== Histidine biosynthesis bifunctional protein HisIE (hisI), Clostridioides difficile ==

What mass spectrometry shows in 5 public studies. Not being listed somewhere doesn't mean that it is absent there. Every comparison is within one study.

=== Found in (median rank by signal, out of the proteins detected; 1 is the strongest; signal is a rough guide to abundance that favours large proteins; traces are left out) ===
- spores | #450 of 1100 (1 study)
- cultured cells | #770 of 1600 (3 studies, 230 to 860)
- cultured cells (Clostridioides difficile with Agathobacter rectalis) | #890 of 1700 (1 study)

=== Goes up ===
- spores vs vegetative cells — spores of Clostridioides difficile 630 vs vegetative cells of Clostridioides difficile 630 grown in culture — 1.8× (n=3)